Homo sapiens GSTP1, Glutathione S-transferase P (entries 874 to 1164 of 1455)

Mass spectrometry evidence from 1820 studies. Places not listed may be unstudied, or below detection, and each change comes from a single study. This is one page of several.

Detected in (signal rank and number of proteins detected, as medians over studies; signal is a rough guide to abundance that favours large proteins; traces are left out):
• HBLAK cells — #650 of 2400 (1 study)
• gastric tumor stroma — #550 of 1500 (1 study)
• cerebrospinal fluid — #420 of 860 (19 studies, middle half 350 to 530)
• gastric tumor tissue immune cells — #590 of 1600 (1 study)
• NCH82 cells — #750 of 2600 (1 study)
• 3D bone model — #880 of 3300 (1 study)
• SaOS-2 cells — #1100 of 5400 (2 studies, 100 to 2100)
• coronary artery smooth muscle cells — #920 of 3600 (2 studies, 870 to 960)
• HLE-B3 cells — #1100 of 4600 (1 study)
• skull bone marrow — #1000 of 4300 (1 study)
• chorionic villi — #540 of 1100 (2 studies, 320 to 750)
• blood plasma — #500 of 1000 (3 studies, 440 to 600)
• CA1 region of hippocampus — #1200 of 5300 (1 study)
• TT cells — #1500 of 8100 (1 study)
• skin-derived mast cells — #1100 of 4100 (1 study)
• HEK293T cells (Homo sapiens with Human immunodeficiency virus 1) — #510 of 800 (1 study)
• ABC-1 cells — #1100 of 3300 (1 study)
• HEK293T cells (Homo sapiens with Human immunodeficiency virus 2) — #530 of 820 (1 study)
• N/TERT-1 keratinocytes — #1600 of 6900 (1 study)
• vertebra bone marrow — #1500 of 5400 (1 study)
• KM12L4a cells — #1600 of 5600 (1 study)
• NCI-H1568 cells — #1800 of 7200 (1 study)
• T47D cells — #1800 of 5800 (2 studies, 730 to 2800)
• temporal artery — #1600 of 4200 (1 study)
• iPSC-derived cardioids — #1700 of 4600 (1 study)
• T-REx-293 cells — #2100 of 7100 (2 studies, 1800 to 2300)
• MCF-7 cells — #2300 of 7600 (6 studies, 560 to 3200)
• occipital artery — #1700 of 4200 (1 study)
• MDA-MB-435 cells — #1200 of 2000 (1 study)
• KM12SM cells — #2200 of 6700 (1 study)
• HEK293 Flp-In cells — #2500 of 8400 (1 study)
• HCCLM3 cells — #2100 of 5800 (1 study)
• Flp-In 293 cells — #2400 of 7700 (1 study)
• mammary xenograft tumor (Homo sapiens with Mus musculus) — #2600 of 8100 (1 study)
• primary hepatocytes — #2200 of 5400 (2 studies, 1500 to 3000)
• hepatocyte spheroids — #1900 of 3400 (2 studies, 1400 to 2500)
• liver spheroids — #2600 of 5900 (1 study)
• hepatocytes — #2100 of 3900 (2 studies, 1800 to 2400)
• MFM223 and MDA-MB-231 cells — #3000 of 6900 (1 study)
• CHME3 cells — #2300 of 3800 (1 study)
• KM12 cells — #3400 of 5500 (2 studies, 2200 to 4500)
• KM12C cells — #4000 of 6800 (1 study)
• low-grade serous ovarian carcinoma cell lines — #3600 of 5500 (1 study)
• EBC-1 cells — #4600 of 7100 (1 study)
• Flp-In T-REx 293 cells — #5600 of 8300 (1 study)

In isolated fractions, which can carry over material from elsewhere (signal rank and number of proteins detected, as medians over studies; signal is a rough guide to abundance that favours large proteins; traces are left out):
• induced pluripotent stem cells, culture medium — #10 of 1600 (1 study)
• pancreatic ductal adenocarcinoma cells, secretome — #15 of 3100 (1 study)
• lung, soluble fraction — #13 of 2300 (1 study)
• Caco-2 cells, culture medium — #14 of 2100 (2 studies, 4 to 24)
• HEK293F cells, cytoplasm — #29 of 5700 (1 study)
• THP-1 cells, culture medium — #17 of 2000 (1 study)
• apoptotic bodies, extracellular vesicles — #20 of 2200 (1 study)
• HEK293F cells, cytosol — #24 of 2900 (1 study)
• Man-13 embryonic stem cells, culture medium — #25 of 2300 (1 study)
• LS1034 cells, culture medium — #46 of 5700 (1 study)
• neuroblastoma tumoroids, culture medium — #22 of 1200 (1 study)
• HBEC3-KT cells, culture medium — #14 of 460 (1 study)
• iPSC-derived motor neurons, synaptosomes — #38 of 3300 (1 study)
• LoVo cells, culture medium — #32 of 2100 (1 study)
• HT-29 cells, culture medium — #33 of 2200 (1 study)
• A431 cells, culture medium — #24 of 1100 (1 study)
• lung cancer cell lines, culture medium — #48 of 4100 (1 study)
• SW480 cells, culture medium — #46 of 3700 (2 studies, 42 to 49)
• retina, lysis buffer extract — #51 of 4400 (1 study)
• foreskin fibroblasts, cytoplasm — #66 of 5900 (1 study)
• DOK cells, migrasomes — #42 of 2300 (1 study)
• HD-MB03 cells, nucleus — #42 of 2200 (1 study)
• naive pluripotent stem cells, chromatin — #69 of 5600 (1 study)
• OMM2.5 cells, extracellular vesicles — #38 of 1600 (1 study)
• COLO 205 cells, culture medium — #46 of 2200 (1 study)
• HCC4011 cells, culture medium — #29 of 850 (1 study)
• SU-DHL-5 cells, chromatin — #58 of 3400 (1 study)
• amniotic fluid, extracellular vesicles — #58 of 3400 (3 studies, 39 to 120)
• BEAS-2B cells, cytoplasm — #63 of 3800 (1 study)
• 16HBE14o- cells, microvesicles (Homo sapiens with Mycobacteroides abscessus) — #72 of 4500 (1 study)
• fibroblasts, cytosol — #86 of 6100 (1 study)
• fibroblasts, cytosol (Homo sapiens with Murine respirovirus) — #85 of 5900 (1 study)
• HaCaT cells, culture medium — #37 of 1100 (3 studies, 29 to 91)
• RKO cells, culture medium — #52 of 2200 (1 study)
• LAPC-4 cells, extracellular vesicles — #84 of 5600 (1 study)
• HCT116 cells, culture medium — #55 of 2400 (2 studies)
• HNSCC cell lines, culture medium — #62 of 3000 (1 study)
• nasal epithelial cells, mucus — #72 of 4000 (1 study)
• MDA-MB-231 cells, cytosol — #75 of 4200 (1 study)
• BLaER1 cells, chromatin — #80 of 4800 (1 study)
• MHCC97L cells, culture medium — #39 of 1100 (1 study)
• 16HBE14o- cells, microvesicles — #75 of 3800 (1 study)
• SiHa cells, cytoplasm — #59 of 2200 (1 study)
• placenta, culture medium — #25 of 360 (1 study)
• C-33 A cells, cytoplasm — #63 of 2300 (1 study)
• fetal cortex cerebroids, cellular CHAPS-soluble fraction — #70 of 2700 (1 study)
• seminal plasma, extracellular vesicles — #64 of 2200 (1 study)
• U937 cells, culture medium — #62 of 2100 (1 study)
• umbilical vein endothelial cells, culture medium — #15 of 120 (1 study)
• HCC4006 cells, culture medium — #40 of 850 (1 study)
• retina, RIPA buffer extract — #93 of 4600 (1 study)
• bronchial epithelial cells, mucus — #87 of 4000 (1 study)
• T98G cells, culture medium — #30 of 450 (1 study)
• pancreatic cancer cell lines, culture medium — #80 of 2900 (2 studies, 74 to 87)
• HUVEC, culture medium — #83 of 3100 (1 study)
• MCF10A cells, extracellular vesicles — #43 of 820 (4 studies, 14 to 280)
• HT-29 cells, extracellular vesicles — #74 of 2300 (1 study)
• BxPC-3 cells, culture medium — #80 of 2600 (1 study)
• keratinocytes, culture medium — #68 of 1600 (1 study)
• kidney organoids, cellular fraction — #110 of 4100 (1 study)
• retina, extracellular vesicles — #63 of 1300 (1 study)
• HPDE H6c7 cells, culture medium — #40 of 510 (1 study)
• HIPEC cells, extracellular vesicles — #84 of 2200 (1 study)
• breast cancer cell lines, culture medium — #68 of 1500 (1 study)
• neuroblastoma xenograft, plasma membrane — #120 of 4300 (1 study)
• NGP cells, plasma membrane — #140 of 5500 (1 study)
• kidney organoids, extracellular matrix — #110 of 3500 (1 study)
• bronchoalveolar lavage fluid, depleted of abundant proteins — #66 of 1200 (2 studies, 19 to 110)
• HIPEC cells, extracellular vesicles (Homo sapiens with Human betaherpesvirus 5) — #93 of 2300 (1 study)
• neutrophils, cytosol — #62 of 980 (2 studies, 62 to 63)
• 16HBE14o- cells, extracellular vesicles — #58 of 830 (1 study)
• HPDE cells, culture medium — #90 of 2000 (1 study)
• spinal cord, synaptoneurosomes — #160 of 5500 (1 study)
• NCCIT cells, membranes — #120 of 3400 (1 study)
• cerebral organoids, culture medium — #19 of 79 (1 study)
• MIA PaCa-2 cells, soluble fraction — #96 of 2000 (1 study)
• THP-1 macrophages, culture medium — #69 of 970 (3 studies, 63 to 220)
• Jurkat cells, SMA-resistant membranes — #86 of 1500 (1 study)
• iPSC-derived astrocytes, extracellular vesicles — #140 of 3600 (1 study)
• circulating angiogenic cells, culture medium — #75 of 1100 (1 study)
• NB-EBC1 cells, plasma membrane — #160 of 5000 (1 study)
• engineered vascular tissue, soluble extract — #200 of 8100 (1 study)
• colorectal cancer cell lines, culture medium — #150 of 4100 (1 study)
• aorta, whole extract — #82 of 1200 (1 study)
• Expi293F cells, extracellular vesicles — #130 of 2900 (1 study)
• pancreatic stellate cells, culture medium — #110 of 2100 (1 study)
• pancreatic cancer cell lines, cell surface — #140 of 3600 (1 study)
• H69AR cells, membranes — #71 of 830 (1 study)
• COLO 205 cells, extracellular vesicles — #110 of 2100 (1 study)
• cancer-associated fibroblasts, culture medium — #160 of 4100 (1 study)
• SUIT-2 cells, culture medium — #110 of 1900 (1 study)
• bone marrow mesenchymal stem cells, culture medium — #71 of 760 (2 studies, 59 to 83)
• MIA PaCa-2 cells, culture medium — #130 of 2500 (3 studies, 77 to 160)
• SK-N-BE(2)-C cells, plasma membrane — #180 of 4900 (1 study)
• engineered vascular tissue, ECM-enriched extract (guanidine) — #230 of 7800 (1 study)
• NLF cells, plasma membrane — #170 of 4300 (1 study)
• SH-SY5Y cells, plasma membrane — #180 of 4600 (1 study)
• Caco-2 cells, extracellular vesicles — #110 of 1700 (1 study)
• myotubes, culture medium — #130 of 2500 (1 study)
• KG-1a cells, SMA-resistant membranes — #140 of 2700 (1 study)
• HCA2 fibroblasts, cytosol — #48 of 300 (1 study)
• SH-SY5Y cells, extracellular neuromelanin-like granules — #120 of 1900 (1 study)
• HCC4018 cells, culture medium — #110 of 1500 (1 study)
• frontal cortex, aggregate-depleted supernatant — #110 of 1500 (1 study)
• PLB-985 cells, extracellular vesicles — #110 of 1500 (1 study)
• brain microvascular endothelial cells, culture medium — #120 of 1700 (1 study)
• trophectoderm stem cells, extracellular vesicles — #140 of 2300 (1 study)
• HCT116 cells, cytoplasm — #160 of 3000 (2 studies, 80 to 240)
• aorta, anion exchange late peak — #100 of 1200 (1 study)
• U2OS cells, mitochondria-enriched membranes — #180 of 3900 (1 study)
• bronchial epithelial cells, apical secretome — #71 of 500 (1 study)
• PANC-1 cells, culture medium — #130 of 1600 (3 studies, 78 to 300)
• H1975 cells, culture medium — #96 of 920 (2 studies, 26 to 170)
• colorectal cancer organoids, culture medium — #200 of 3700 (1 study)
• tumoroids, culture medium — #90 of 760 (1 study)
• PLB-985 cells, extracellular vesicles (Homo sapiens with Aspergillus fumigatus) — #130 of 1500 (1 study)
• adipose-derived mesenchymal stromal cells, culture medium — #200 of 3700 (2 studies, 200 to 210)
• BJ fibroblasts, protein aggregates — #130 of 1500 (1 study)
• LN-18 cells, culture medium — #77 of 510 (1 study)
• SH-SY5Y cells, mitochondria — #180 of 3000 (1 study)
• aortic valve, extracellular vesicles — #100 of 900 (1 study)
• endothelial cells, soluble fraction — #80 of 530 (1 study)
• salivary pellicle, pellicle — #74 of 450 (1 study)
• K562 cells, lysosomal insoluble fraction — #210 of 3600 (1 study)
• glomerulus, cellular fraction — #170 of 2300 (1 study)
• Huh7 cells, culture medium — #140 of 1400 (1 study)
• glioblastoma cells, culture medium — #170 of 2300 (2 studies, 150 to 200)
• neutrophils, neutrophil extracellular traps — #46 of 160 (1 study)
• A549 cells, late endosomes (Homo sapiens with Influenza A virus) — #310 of 7200 (1 study)
• aorta, anion exchange early peak — #120 of 1200 (1 study)
• adipocytes, culture medium — #140 of 1600 (1 study)
• virions (Human betaherpesvirus 5 with Homo sapiens) — #170 of 2300 (2 studies, 150 to 200)
• brain, total lysate — #120 of 1100 (1 study)
• MM.1S cells, cell surface — #200 of 2900 (1 study)
• AsPC-1 cells, culture medium — #140 of 1300 (1 study)
• ascites, extracellular vesicles — #150 of 1600 (2 studies, 84 to 220)
• dental pulp stem cells, culture medium — #180 of 2300 (1 study)
• U251 cells, culture medium — #53 of 200 (1 study)
• induced pluripotent stem cells, mitochondria-enriched membranes — #220 of 3300 (1 study)
• mesenchymal stromal cells, extracellular vesicles — #180 of 2200 (1 study)
• HBEC34-KT cells, culture medium — #140 of 1400 (1 study)
• iPSC-derived astrocytes, culture medium — #220 of 3100 (1 study)
• spinal cord, insoluble fraction — #100 of 690 (1 study)
• fibroblasts, virions (human cytomegalovirus with Homo sapiens) — #77 of 400 (1 study)
• white matter, extracellular vesicles — #230 of 3500 (1 study)
• prefrontal cortex, large extracellular vesicles — #130 of 1100 (1 study)
• aorta, heparin cation exchange peak — #170 of 1900 (1 study)
• saliva, extracellular vesicles — #100 of 660 (3 studies, 19 to 100)
• K562 cells, NP-40-soluble fraction — #290 of 5400 (1 study)
• HS-5 cells, culture medium — #170 of 1900 (1 study)
• C91/PL cells, virions (Homo sapiens with Human T-lymphotropic virus 1) — #180 of 2100 (1 study)
• umbilical vein endothelial cells, mitochondria (Homo sapiens with Acinetobacter baumannii) — #210 of 2600 (1 study)
• SK-OV-3 cells, extracellular vesicles — #140 of 1200 (1 study)
• frontal cortex, high-speed pellet — #140 of 1100 (1 study)
• T cells, extracellular vesicles — #98 of 560 (1 study)
• monocyte-derived macrophages, culture medium — #130 of 930 (1 study)
• Kelly cells, plasma membrane — #240 of 3400 (1 study)
• HPDE6-C7 cells, cell-derived extracellular matrix — #100 of 570 (1 study)
• iPSC-derived astrocytes, extracellular vesicles (Homo sapiens with JC polyomavirus) — #260 of 3600 (1 study)
• salivary pellicle, 3-min pellicle — #94 of 470 (1 study)
• brain, extracellular vesicles — #220 of 2400 (2 studies, 130 to 300)
• HCT116 cells, extracellular vesicles — #160 of 1200 (2 studies, 130 to 180)
• dermis, salt-extractable matrix — #110 of 640 (1 study)
• U2OS cells, mitochondrial membranes — #270 of 3600 (1 study)
• OVCAR-8 cells, cell surface — #160 of 1300 (1 study)
• HEK293 cells, culture medium — #190 of 1900 (2 studies, 130 to 250)
• MOLM-14 cells, extracellular vesicles — #240 of 2800 (1 study)
• pancreatic cancer cell lines, nucleus — #240 of 2800 (1 study)
• OE21 cells, culture medium — #160 of 1200 (1 study)
• PC-3 cells, extracellular vesicles — #220 of 2300 (2 studies, 170 to 260)
• angular gyrus, Sarkosyl-soluble fraction — #290 of 4000 (1 study)
• activated naive B cells, cytoplasm — #110 of 560 (1 study)
• MDA-MB-231 cells, exosomes — #110 of 530 (1 study)
• gastric mucus, mucus — #140 of 970 (1 study)
• wound fluid, peptide fraction (<30 kDa filtrate) — #140 of 840 (1 study)
• fibroblasts, mitochondria-enriched membranes — #260 of 3100 (1 study)
• mesenchymal stem cells, culture medium — #150 of 950 (1 study)
• Jurkat cells, extracellular vesicles — #260 of 3100 (2 studies, 91 to 440)
• HUVEC, extracellular matrix deposit — #200 of 1700 (1 study)
• virions (Zaire ebolavirus with Homo sapiens) — #280 of 3300 (1 study)
• stem cells from human exfoliated deciduous teeth, culture medium — #220 of 2100 (1 study)
• substantia nigra, neuromelanin granules — #200 of 1800 (1 study)
• skin, cellular extract — #190 of 1500 (1 study)
• MDS-L cells, nucleus — #240 of 2400 (1 study)
• placental mesenchymal stromal cells, extracellular vesicles — #150 of 880 (1 study)
• LoVo cells, extracellular vesicles — #220 of 2000 (1 study)
• K562 cells, lysosomes — #310 of 3700 (1 study)
• bone marrow, extracellular vesicles — #160 of 950 (1 study)
• urine, extracellular vesicles — #200 of 1500 (9 studies, middle half 140 to 240)
• SW480 cells, extracellular vesicles — #210 of 1600 (2 studies, 44 to 370)
• cardiac progenitor cells, extracellular vesicles — #170 of 1100 (1 study)
• MRC-5 cells, membranes — #150 of 870 (1 study)
• vascular smooth muscle cells, extracellular vesicles — #320 of 3900 (1 study)
• cerebral organoids, extracellular vesicles — #190 of 1300 (1 study)
• fibroblasts, culture medium — #160 of 970 (2 studies, 160 to 170)
• blood, depleted of abundant proteins — #170 of 1100 (1 study)
• brain white matter, myelin — #360 of 4600 (1 study)
• endometrial tumor, extracellular vesicles — #160 of 900 (1 study)
• bone marrow mesenchymal stromal cells, culture medium — #240 of 1900 (1 study)
• ARPE-19 cells, extracellular vesicles — #230 of 1700 (1 study)
• MDA-MB-231 cells, extracellular vesicles — #230 of 1800 (7 studies, 92 to 430)
• frontal cortex, sarkosyl-insoluble fraction — #210 of 1400 (2 studies, 200 to 210)
• breast adipose tissue, extracellular vesicles — #260 of 2300 (1 study)
• retinal pigment epithelium, mitochondria-enriched fraction — #360 of 4100 (1 study)
• DiFi cells, supermeres — #180 of 1100 (2 studies, 150 to 220)
• glioma cells, extracellular vesicles — #180 of 980 (1 study)
• HEK293F cells, microsomes — #330 of 3500 (1 study)
• platelets, extracellular vesicles — #140 of 570 (2 studies, 100 to 170)
• stomach, ultrafiltrate below 10 kDa — #240 of 1700 (1 study)
• KU812 cells, RNA-binding proteome — #210 of 1400 (1 study)
• KE-37 cells, centrosomes — #320 of 3000 (1 study)
• brain microvascular endothelial cells, extracellular vesicles — #220 of 1500 (1 study)
• lung, insoluble fraction — #220 of 1400 (1 study)
• A549 cells, early endosomes (Homo sapiens with Influenza A virus) — #510 of 7400 (1 study)
• HCT116 cells, membranes — #330 of 3100 (2 studies, 260 to 400)
• HEK293F cells, sucrose cushion pellet — #270 of 2000 (1 study)
• prefrontal cortex, small extracellular vesicles — #130 of 440 (1 study)
• HAP1 cells, mitochondria — #320 of 2700 (1 study)
• fetal cortex cerebroids, soluble ECM fraction — #330 of 2800 (1 study)
• WI-26 fibroblasts, culture medium — #270 of 2000 (1 study)
• NCI-H358 tumoroids, extracellular matrix extract — #310 of 2500 (1 study)
• HEK293 cells, soluble fraction — #410 of 4300 (1 study)
• BEAS-2B cells, nucleus — #380 of 3600 (1 study)
• N/TERT keratinocytes, culture medium — #170 of 740 (1 study)
• RL95-2 cells, extracellular vesicles — #240 of 1400 (1 study)
• skin, amyloid fibril extract — #280 of 1900 (1 study)
• MDA-MB-231 cells, sheddome supernatant — #300 of 2100 (1 study)
• H522 cells, culture medium — #230 of 1300 (1 study)
• blood vessel organoids, secretome — #150 of 510 (1 study)
• HEK293T cells, culture medium — #260 of 1600 (1 study)
• natural killer cells, extracellular vesicles — #180 of 700 (1 study)
• amniotic epithelial cells, culture medium — #200 of 890 (1 study)
• blood plasma, depleted of abundant proteins — #300 of 1900 (4 studies, 150 to 540)
• carotid atherosclerotic plaque, extracellular vesicles — #220 of 980 (2 studies, 200 to 240)
• hemodialysis filter membrane eluate, eluate — #220 of 1000 (1 study)
• endometrial stromal cells, culture medium — #170 of 620 (1 study)
• CD4+ T cells, extracellular vesicles — #220 of 1000 (1 study)
• umbilical vein endothelial cells, mitochondria — #380 of 2900 (1 study)
• kidney tubulointerstitium, cellular fraction — #310 of 2000 (1 study)
• regulatory T cells, extracellular vesicles — #200 of 840 (1 study)
• IMR-5 cells, plasma membrane — #480 of 4500 (1 study)
• amniotic fluid, depleted of abundant proteins (Homo sapiens with Human cytomegalovirus) — #220 of 960 (1 study)
• H2228 cells, culture medium — #260 of 1300 (1 study)
• HEK293 cells, nucleoplasm — #440 of 3700 (2 studies, 350 to 540)
• hippocampus, lysis buffer extract — #480 of 4300 (1 study)
• Brodmann area 39 cortex, sarkosyl-insoluble fraction — #260 of 1200 (1 study)